Pseudomonas aeruginosa PA14_62680 (CsbD-like domain-containing protein)

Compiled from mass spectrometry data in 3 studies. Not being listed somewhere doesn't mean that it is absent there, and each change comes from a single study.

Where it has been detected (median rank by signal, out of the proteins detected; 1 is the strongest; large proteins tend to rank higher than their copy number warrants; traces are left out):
* pellicle biofilm	rank 1100 of 1800 (1 study)

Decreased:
* nutrient-replete growth vs 48 h nitrogen starvation — Pseudomonas aeruginosa UCBPP-PA14 cells in MOPS minimal medium — 4.7x (n=4)
* 3 h vs 1 h of growth — Pseudomonas aeruginosa PA14 liquid cultures — 2.5x (n=4)
* 6 h vs 1 h of growth — Pseudomonas aeruginosa PA14 liquid cultures — 1.6x (n=4)
* 10 h vs 1 h of growth — Pseudomonas aeruginosa PA14 liquid cultures — 1.6x (n=4)